**PS 38:0**

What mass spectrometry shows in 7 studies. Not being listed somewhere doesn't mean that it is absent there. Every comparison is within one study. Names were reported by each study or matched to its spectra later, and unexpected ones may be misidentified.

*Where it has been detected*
liver (Mus musculus)  2 studies
HEK293 cells (Homo sapiens)  1 study
hepatocytes (Homo sapiens)  1 study
brain organoids (Homo sapiens)  1 study
cerebral cortex (Mus musculus)  1 study
skeletal muscle (Mus musculus)  1 study
brain (Mus musculus)  1 study
spinal cord (Mus musculus)  1 study

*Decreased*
Cre-positive (Myrf loss) vs Cre-negative, 18 weeks after tamoxifen — brain of Plp1-iCKO-Myrf mice — 2.6-fold (n=6)
Ldlr knockout vs wild type, both on high cholesterol/high fat diet — thioglycollate-elicited peritoneal macrophages of male mice — 1.6-fold (n=9)